## Rattus norvegicus N4bp3 (Nedd4 binding protein 3)

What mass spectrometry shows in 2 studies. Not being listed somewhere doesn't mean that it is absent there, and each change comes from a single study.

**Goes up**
1 day of differentiation vs undifferentiated myoblasts — membrane-enriched fraction of rat L6 myoblast cell line differentiated into myotubes — 1.5x (n=3)
3 days of differentiation vs undifferentiated myoblasts — membrane-enriched fraction of rat L6 myoblast cell line differentiated into myotubes — 1.7x (n=3)
7-day myotubes vs undifferentiated myoblasts — membrane-enriched fraction of rat L6 myoblast cell line differentiated into myotubes — 1.4x (n=3)

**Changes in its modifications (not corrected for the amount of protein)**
S215 phosphorylation (Q3LUD3): hyperosmotic stress vs untreated — differentiated rat L6 myotubes — 4.8x lower (n=3)